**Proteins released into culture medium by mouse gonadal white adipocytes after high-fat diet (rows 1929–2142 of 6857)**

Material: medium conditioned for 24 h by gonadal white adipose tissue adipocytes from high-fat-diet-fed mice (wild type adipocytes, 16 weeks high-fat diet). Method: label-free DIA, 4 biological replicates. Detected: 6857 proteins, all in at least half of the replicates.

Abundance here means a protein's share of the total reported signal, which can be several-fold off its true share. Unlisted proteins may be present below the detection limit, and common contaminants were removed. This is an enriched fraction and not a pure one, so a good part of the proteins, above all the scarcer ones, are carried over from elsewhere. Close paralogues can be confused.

DAZ-associated protein 1 (Dazap1): 51 ppm, annotated in: cytoplasm and nucleus; DnaJ homolog subfamily A member 1 (Dnaja1): 51 ppm, annotated in: membrane and cytoplasm; Sorting nexin-1 (Snx1): 51 ppm, annotated in: endosome membrane and Golgi; Signal transducer and activator of transcription 3 (Stat3): 50 ppm, annotated in: cytoplasm and nucleus; NADH dehydrogenase [ubiquinone] 1 beta subcomplex subunit 8, mitochondrial (Ndufb8): 50 ppm, annotated in: mitochondrion; Epidermal growth factor receptor kinase substrate 8 (Eps8): 50 ppm, annotated in: cytoplasm and cell cortex; AH receptor-interacting protein (Aip): 50 ppm, annotated in: cytoplasm; Anoctamin-10 (Ano10): 50 ppm, annotated in: cell membrane; Leucine-rich repeat-containing protein 47 (Lrrc47): 50 ppm; Mitochondrial import inner membrane translocase subunit TIM44 (Timm44): 50 ppm, annotated in: mitochondrion; Mannose-1-phosphate guanylyltransferase catalytic subunit beta (Gmppb): 50 ppm, annotated in: cytoplasm; Amyloid beta precursor like protein 2 (Aplp2): 50 ppm, annotated in: cell membrane and nucleus; Calcium-binding protein 39-like (Cab39l): 50 ppm; Serine/threonine-protein phosphatase 6 regulatory ankyrin repeat subunit B (Ankrd44): 50 ppm; Protein MIX23 (Mix23): 50 ppm; Group XIIA secretory phospholipase A2 (Pla2g12a): 50 ppm, annotated in: secreted and cytoplasm; Prolargin (Prelp): 50 ppm, annotated in: secreted and extracellular space; Engulfment and cell motility protein 2 (Elmo2): 50 ppm, annotated in: cytoplasm and cytosol; N-acetyl-D-glucosamine kinase (Nagk): 50 ppm; cGMP-inhibited 3',5'-cyclic phosphodiesterase 3B (Pde3b): 50 ppm, annotated in: membrane; Heterogeneous nuclear ribonucleoprotein U-like protein 1 (Hnrnpul1): 50 ppm, annotated in: nucleus; E3 ubiquitin-protein ligase BRE1B (Rnf40): 50 ppm, annotated in: nucleus; CXXC motif containing zinc binding protein (Czib): 50 ppm; AP-3 complex subunit delta-1 (Ap3d1): 50 ppm, annotated in: cytoplasm and Golgi; Transcription factor BTF3 homolog 4 (Btf3l4): 50 ppm; Translation machinery-associated protein 7 (Tma7): 50 ppm; Sister chromatid cohesion protein PDS5 homolog B (Pds5b): 50 ppm, annotated in: nucleus; ER membrane protein complex subunit 1 (Emc1): 50 ppm, annotated in: endoplasmic reticulum.
Serine hydroxymethyltransferase, mitochondrial (Shmt2): 50 ppm, annotated in: mitochondrion and cytoplasm; COP9 signalosome complex subunit 7a (Cops7a): 50 ppm, annotated in: cytoplasm and nucleus; Tartrate-resistant acid phosphatase type 5 (Acp5): 50 ppm, annotated in: lysosome; Actin-like protein 6A (Actl6a): 50 ppm, annotated in: nucleus; Protein dpy-30 homolog (Dpy30): 50 ppm, annotated in: nucleus and Golgi; Ubiquitin carboxyl-terminal hydrolase isozyme L3 (Uchl3): 50 ppm, annotated in: cytoplasm; Actin-related protein 2/3 complex subunit 5-like protein (Arpc5l): 49 ppm, annotated in: cytoplasm and cytoskeleton; Density-regulated protein (Denr): 49 ppm, annotated in: cytoplasm; Nucleoside diphosphate kinase 3 (Nme3): 49 ppm, annotated in: mitochondrion and cytoplasm; Calcium-independent phospholipase A2-gamma (Pnpla8): 49 ppm, annotated in: endoplasmic reticulum and mitochondrion; Interleukin enhancer-binding factor 2 (Ilf2): 49 ppm, annotated in: nucleus and nucleolus; Non-POU domain-containing octamer-binding protein (Nono): 49 ppm, annotated in: nucleus and nucleolus; Abhydrolase domain containing 12B (Abhd12b): 49 ppm; Motile sperm domain-containing protein 2 (Mospd2): 49 ppm, annotated in: endoplasmic reticulum; Glutathione S-transferase Mu 5 (Gstm5): 49 ppm, annotated in: cytoplasm; Septin-8 (Septin8): 49 ppm, annotated in: cytoplasm and cytoskeleton; Protein argonaute-2 (Ago2): 49 ppm, annotated in: cytoplasm and p-body; Vasodilator-stimulated phosphoprotein (Vasp): 49 ppm, annotated in: cytoplasm and cytoskeleton; Cytochrome P450 4V2 (Cyp4v2): 49 ppm, annotated in: endoplasmic reticulum; Cyclic GMP-AMP phosphodiesterase SMPDL3A (Smpdl3a): 49 ppm, annotated in: secreted; Vesicle transport through interaction with t-SNAREs homolog 1B (Vti1b): 49 ppm, annotated in: early endosome membrane and late endosome membrane; Dolichyl-diphosphooligosaccharide--protein glycosyltransferase subunit STT3A (Stt3a): 49 ppm, annotated in: endoplasmic reticulum; ATP-dependent 6-phosphofructokinase, platelet type (Pfkp): 49 ppm, annotated in: cytoplasm; Serine/threonine-protein phosphatase PP1-beta catalytic subunit (Ppp1cb): 49 ppm, annotated in: cytoplasm and nucleus; Small ribosomal subunit protein uS12 (Rps23): 49 ppm, annotated in: cytoplasm and cytosol; FAS-associated factor 1 (Faf1): 49 ppm, annotated in: nucleus; E3 ubiquitin-protein ligase SMURF1 (Smurf1): 49 ppm, annotated in: cytoplasm and cell membrane; U6 snRNA-associated Sm-like protein LSm4 (Lsm4): 49 ppm, annotated in: nucleus.
Receptor-type tyrosine-protein phosphatase C (Ptprc): 49 ppm, annotated in: cell membrane and membrane raft; Molybdenum cofactor sulfurase (Mocos): 49 ppm; Flavin-containing monooxygenase 1 (Fmo1): 49 ppm, annotated in: endoplasmic reticulum; Ubiquitin-conjugating enzyme E2 Z (Ube2z): 49 ppm, annotated in: cytoplasm and nucleus; Phosphatidylinositol 4-kinase alpha (Pi4ka): 49 ppm, annotated in: cytoplasm and cell membrane; CDP-diacylglycerol--inositol 3-phosphatidyltransferase (Cdipt): 48 ppm, annotated in: endoplasmic reticulum and cell membrane; Endoplasmic reticulum junction formation protein lunapark (Lnpk): 48 ppm, annotated in: endoplasmic reticulum; THUMP domain-containing protein 1 (Thumpd1): 48 ppm; Fatty acid desaturase 3 (Fads3): 48 ppm, annotated in: endoplasmic reticulum; Regulator of G-protein signaling 10 (Rgs10): 48 ppm, annotated in: cytoplasm and cytosol; Eukaryotic translation initiation factor 4E (Eif4e): 48 ppm, annotated in: cytoplasm and p-body; RNA-binding protein FXR1 (Fxr1): 48 ppm, annotated in: cytoplasm and cytoplasmic ribonucleoprotein granule; Intercellular adhesion molecule 2 (Icam2): 48 ppm, annotated in: membrane and cell projection; Acyl-Coenzyme A dehydrogenase family, member 12 (Acad12): 48 ppm; Myosin-11 (Myh11): 48 ppm, annotated in: melanosome and cytoplasm; Synapse-associated protein 1 (Syap1): 48 ppm, annotated in: cytoplasm and perinuclear region; TIP41-like protein (Tiprl): 48 ppm, annotated in: cytoplasm; Unconventional myosin-Va (Myo5a): 48 ppm; Tumor necrosis factor receptor superfamily member 1B (Tnfrsf1b): 48 ppm, annotated in: membrane; Glycylpeptide N-tetradecanoyltransferase 1 (Nmt1): 48 ppm, annotated in: cytoplasm and cytosol; WASH complex subunit 2 (Washc2): 48 ppm, annotated in: early endosome membrane and cell membrane; RWD domain-containing protein 1 (Rwdd1): 48 ppm; Mitochondrial-processing peptidase subunit beta (Pmpcb): 48 ppm, annotated in: mitochondrion; Cystathionine gamma-lyase (Cth): 48 ppm, annotated in: cytoplasm; Peroxisomal bifunctional enzyme (Ehhadh): 48 ppm, annotated in: peroxisome; Serrate RNA effector molecule homolog (Srrt): 48 ppm, annotated in: nucleus and nucleoplasm; Zinc finger Ran-binding domain-containing protein 2 (Zranb2): 48 ppm, annotated in: nucleus; Eukaryotic translation initiation factor 3 subunit H (Eif3h): 48 ppm, annotated in: cytoplasm.
Dipeptidase 2 (Dpep2): 48 ppm, annotated in: membrane; Synaptopodin-2 (Synpo2): 48 ppm, annotated in: nucleus and cytoplasm; Translocator protein (Tspo): 47 ppm, annotated in: mitochondrion and membrane; Opioid growth factor receptor (Ogfr): 47 ppm, annotated in: cytoplasm and nucleus; Histone deacetylase 7 (Hdac7): 47 ppm, annotated in: nucleus and cytoplasm; Ubiquinone biosynthesis protein COQ9, mitochondrial (Coq9): 47 ppm, annotated in: mitochondrion; AP-3 complex subunit beta-1 (Ap3b1): 47 ppm, annotated in: cytoplasmic vesicle and clathrin-coated vesicle membrane; NIF3-like protein 1 (Nif3l1): 47 ppm, annotated in: cytoplasm and nucleus; Glucose-6-phosphate exchanger SLC37A2 (Slc37a2): 47 ppm, annotated in: endoplasmic reticulum; Intercellular adhesion molecule 1 (Icam1): 47 ppm, annotated in: membrane; Polyadenylate-binding protein (Pabpc4): 47 ppm; E3 SUMO-protein ligase RanBP2 (Ranbp2): 47 ppm, annotated in: nucleus and nuclear pore complex; Ferrochelatase, mitochondrial (Fech): 47 ppm, annotated in: mitochondrion; Phosphoacetylglucosamine mutase (Pgm3): 47 ppm; Nucleolar protein 56 (Nop56): 47 ppm, annotated in: nucleus and nucleolus; Leucine-rich repeat flightless-interacting protein 1 (Lrrfip1): 47 ppm, annotated in: nucleus and cytoplasm; Ras-related protein Rab-6A (Rab6a): 47 ppm, annotated in: Golgi and cytoplasmic vesicle; Dynamin-like GTPase OPA1, mitochondrial (Opa1): 47 ppm, annotated in: mitochondrion; Serine/threonine-protein phosphatase PP1-gamma catalytic subunit (Ppp1cc): 47 ppm, annotated in: cytoplasm and nucleus; Nucleolar RNA helicase 2 (Ddx21): 47 ppm, annotated in: nucleus and nucleolus; Zinc finger protein 850 (Zfp850): 47 ppm, found in 3 of 4; Fibulin-2 (Fbln2): 47 ppm, annotated in: secreted and extracellular space; Ran-binding protein 3 (Ranbp3): 47 ppm, annotated in: cytoplasm and nucleus; Neuropilin-2 (Nrp2): 46 ppm, annotated in: membrane; Ubiquitin-conjugating enzyme E2 R2 (Ube2r2): 46 ppm; BRISC and BRCA1-A complex member 1 (Babam1): 46 ppm, annotated in: cytoplasm and nucleus; Calcium/calmodulin-dependent protein kinase type 1 (Camk1): 46 ppm, annotated in: cytoplasm and nucleus; Transmembrane protein 254 (Tmem254): 46 ppm, annotated in: membrane.
Vesicle-associated membrane protein 8 (Vamp8): 46 ppm, annotated in: lysosome and late endosome membrane; Vacuolar ATPase assembly integral membrane protein Vma21 (Vma21): 46 ppm, annotated in: endoplasmic reticulum and cytoplasmic vesicle; Delta-1-pyrroline-5-carboxylate dehydrogenase, mitochondrial (Aldh4a1): 46 ppm, annotated in: mitochondrion; Serine/threonine-protein phosphatase CPPED1 (Cpped1): 46 ppm, annotated in: cytoplasm; Thioredoxin-related transmembrane protein 1 (Tmx1): 46 ppm, annotated in: endoplasmic reticulum and mitochondrion; MAP7 domain-containing protein 1 (Map7d1): 46 ppm, annotated in: cytoplasm and cytoskeleton; Rho guanine nucleotide exchange factor 1 (Arhgef1): 46 ppm, annotated in: cytoplasm and membrane; Signal peptidase complex catalytic subunit SEC11A (Sec11a): 46 ppm, annotated in: endoplasmic reticulum; Phosphatidylcholine transfer protein (Pctp): 46 ppm, annotated in: cytoplasm; Protein mago nashi homolog (Magoh): 46 ppm, annotated in: nucleus and cytoplasm; TBC1 domain family member 10B (Tbc1d10b): 46 ppm, annotated in: cytoplasm; Protein NDRG2 (Ndrg2): 46 ppm, annotated in: cytoplasm and perinuclear region; A disintegrin and metalloproteinase with thrombospondin motifs 18 (Adamts18): 46 ppm, annotated in: secreted and extracellular space; Transcription factor BTF3 (Btf3): 46 ppm, annotated in: cytoplasm and nucleus; RuvB-like 1 (Ruvbl1): 46 ppm, annotated in: nucleus and nucleoplasm; Protein jagunal homolog 1 (Jagn1): 46 ppm, annotated in: endoplasmic reticulum; Proto-oncogene vav (Vav1): 46 ppm; Myosin-10 (Myh10): 46 ppm, annotated in: cell projection and lamellipodium; STAM-binding protein (Stambp): 46 ppm, annotated in: nucleus and membrane; KH domain-containing, RNA-binding, signal transduction-associated protein 1 (Khdrbs1): 46 ppm, annotated in: nucleus and cytoplasm; Cytochrome c oxidase subunit 1 (Mtco1): 46 ppm, annotated in: mitochondrion; Plexin-D1 (Plxnd1): 45 ppm, annotated in: cell membrane and cell projection; Estradiol 17-beta-dehydrogenase 11 (Hsd17b11): 45 ppm, annotated in: endoplasmic reticulum and lipid droplet; Eukaryotic translation initiation factor 4H (Eif4h): 45 ppm, annotated in: cytoplasm and perinuclear region; GATOR2 complex protein MIOS (Mios): 45 ppm, annotated in: lysosome; Trafficking protein particle complex subunit 2 (Trappc2): 45 ppm, annotated in: cytoplasm and perinuclear region; Angiotensin-converting enzyme (Ace): 45 ppm, annotated in: cell membrane and cytoplasm; Protein MEMO1 (Memo1): 45 ppm.
Proteinase-activated receptor 3 (F2rl2): 45 ppm, annotated in: cell membrane; rRNA 2'-O-methyltransferase fibrillarin (Fbl): 45 ppm, annotated in: nucleus and nucleolus; Interferon-induced transmembrane protein 3 (Ifitm3): 45 ppm, annotated in: cell membrane and late endosome membrane; Putative peptidyl-tRNA hydrolase PTRHD1 (Ptrhd1): 45 ppm; Tetranectin (Clec3b): 45 ppm, annotated in: secreted; Microtubule-associated protein 1A (Map1a): 45 ppm, annotated in: cytoplasm and cytoskeleton; Niban apoptosis regulator 3 (Niban3): 45 ppm; Microtubule-associated protein 1S (Map1s): 45 ppm, annotated in: nucleus and cytoplasm; Vacuolar protein sorting-associated protein 16 homolog (Vps16): 45 ppm, annotated in: late endosome membrane and lysosome; MICOS complex subunit Mic27 (Apool): 45 ppm, annotated in: mitochondrion; ATP-dependent RNA helicase DHX15 (Dhx15): 45 ppm, annotated in: nucleus and nucleolus; Isopentenyl-diphosphate Delta-isomerase 1 (Idi1): 45 ppm, annotated in: peroxisome; cAMP-dependent protein kinase type II-alpha regulatory subunit (Prkar2a): 45 ppm, annotated in: cytoplasm and cell membrane; Immunoglobulin J chain (Jchain): 45 ppm, annotated in: secreted; Nuclear autoantigenic sperm protein (Nasp): 45 ppm, annotated in: cytoplasm and nucleus; Ubiquitin domain-containing protein UBFD1 (Ubfd1): 45 ppm; Fibronectin type III domain-containing protein 3B (Fndc3b): 45 ppm, annotated in: membrane; Coiled-coil domain-containing protein 93 (Ccdc93): 45 ppm, annotated in: early endosome; Coiled-coil domain-containing protein 25 (Ccdc25): 45 ppm, annotated in: cell membrane and endomembrane system; Heterochromatin protein 1-binding protein 3 (Hp1bp3): 45 ppm, annotated in: nucleus and chromosome; Protein sel-1 homolog 1 (Sel1l): 45 ppm, annotated in: endoplasmic reticulum; Protein CDV3 (Cdv3): 45 ppm, annotated in: cytoplasm; Haloacid dehalogenase-like hydrolase domain-containing protein 3 (Hdhd3): 45 ppm; Cleavage stimulation factor subunit 2 (Cstf2): 45 ppm, annotated in: nucleus; Mitochondrial import receptor subunit TOM40 homolog (Tomm40): 45 ppm, annotated in: mitochondrion; NADH dehydrogenase [ubiquinone] 1 beta subcomplex subunit 1 (Ndufb1): 45 ppm, annotated in: mitochondrion; DNA damage-induced apoptosis suppressor protein (Ddias): 44 ppm, annotated in: cytoplasm and nucleus; Antileukoproteinase (Slpi): 44 ppm, annotated in: secreted.
DNA replication licensing factor MCM3 (Mcm3): 44 ppm, annotated in: nucleus and chromosome; Alpha-defensin 3 (Defa3): 44 ppm, annotated in: secreted; Nuclear receptor interacting protein 2 (Nrip2): 44 ppm; 26S proteasome non-ATPase regulatory subunit 4 (Psmd4): 44 ppm; Lysine-specific histone demethylase 1A (Kdm1a): 44 ppm, annotated in: nucleus and chromosome; ELMO domain-containing protein 2 (Elmod2): 44 ppm; Apolipoprotein B receptor (Apobr): 44 ppm, annotated in: cell membrane; Sodium/potassium-transporting ATPase subunit alpha-3 (Atp1a3): 44 ppm, annotated in: cell membrane; Serine/threonine-protein phosphatase 2A 65 kDa regulatory subunit A beta isoform (Ppp2r1b): 44 ppm; Heat shock 70 kDa protein 4L (Hspa4l): 44 ppm, annotated in: cytoplasm and nucleus; Nuclear receptor-binding protein (Nrbp1): 44 ppm, annotated in: cytoplasm and cell cortex; 116 kDa U5 small nuclear ribonucleoprotein component (Eftud2): 44 ppm, annotated in: nucleus; C-1-tetrahydrofolate synthase, cytoplasmic (Mthfd1): 44 ppm, annotated in: cytoplasm; RAC-beta serine/threonine-protein kinase (Akt2): 44 ppm, annotated in: cytoplasm and nucleus; Dolichol-phosphate mannosyltransferase subunit 1 (Dpm1): 44 ppm, annotated in: endoplasmic reticulum; Pre-mRNA-processing-splicing factor 8 (Prpf8): 44 ppm, annotated in: nucleus; Protein transport protein Sec23B (Sec23b): 44 ppm, annotated in: cytoplasmic vesicle and copii-coated vesicle membrane; Tether containing UBX domain for GLUT4 (Aspscr1): 44 ppm, annotated in: endomembrane system and endoplasmic reticulum; Src kinase-associated phosphoprotein 2 (Skap2): 44 ppm, annotated in: cytoplasm; Formin-binding protein 1-like (Fnbp1l): 44 ppm, annotated in: cytoplasm and cytoskeleton; Neutrophil cytosol factor 1 (Ncf1): 44 ppm, annotated in: cytoplasm and cytosol; Kynurenine--oxoglutarate transaminase 3 (Kyat3): 44 ppm; Leucine-rich repeat-containing protein 57 (Lrrc57): 44 ppm, annotated in: membrane; Acidic leucine-rich nuclear phosphoprotein 32 family member E (Anp32e): 44 ppm, annotated in: cytoplasm and nucleus; Sec1 family domain-containing protein 1 (Scfd1): 44 ppm, annotated in: cytoplasm and endoplasmic reticulum; Mitochondrial import receptor subunit TOM34 (Tomm34): 44 ppm, annotated in: cytoplasm and mitochondrion; Ataxin-10 (Atxn10): 44 ppm, annotated in: cytoplasm and perinuclear region; von Willebrand factor A domain-containing protein 8 (Vwa8): 44 ppm, annotated in: mitochondrion.
RuvB-like 2 (Ruvbl2): 44 ppm, annotated in: nucleus and nucleoplasm; Golgin subfamily A member 4 (Golga4): 44 ppm, annotated in: cytoplasm and Golgi; Glutaredoxin-related protein 5, mitochondrial (Glrx5): 44 ppm, annotated in: mitochondrion; Caspase-1 (Casp1): 44 ppm, annotated in: cytoplasm and cell membrane; Nicastrin (Ncstn): 44 ppm, annotated in: membrane and cytoplasmic vesicle membrane; Serine/threonine-protein phosphatase 6 catalytic subunit (Ppp6c): 43 ppm, annotated in: mitochondrion and cytoplasm; NADH dehydrogenase [ubiquinone] 1 beta subcomplex subunit 6 (Ndufb6): 43 ppm, annotated in: mitochondrion; Tubulin-specific chaperone D (Tbcd): 43 ppm, annotated in: cell junction and tight junction; Protein kish-A (Tmem167a): 43 ppm, annotated in: Golgi; Interferon alpha/beta receptor 2 (Ifnar2): 43 ppm, annotated in: cell membrane and secreted; Peroxidasin homolog (Pxdn): 43 ppm, annotated in: secreted and extracellular space; Protein HTATIP2 (Htatip2): 43 ppm, annotated in: cytoplasm; UDP-glucuronosyltransferase 1A6 (Ugt1a6): 43 ppm, annotated in: microsome and endoplasmic reticulum; ATPase inhibitor, mitochondrial (Atp5if1): 43 ppm, annotated in: mitochondrion; AP-3 complex subunit mu-2 (Ap3m2): 43 ppm, annotated in: Golgi and cytoplasmic vesicle membrane; DnaJ homolog subfamily C member 11 (Dnajc11): 43 ppm, annotated in: mitochondrion; Signal transducer and transcription activator 6 (Stat6): 43 ppm, annotated in: cytoplasm and nucleus; GMP reductase 2 (Gmpr2): 43 ppm.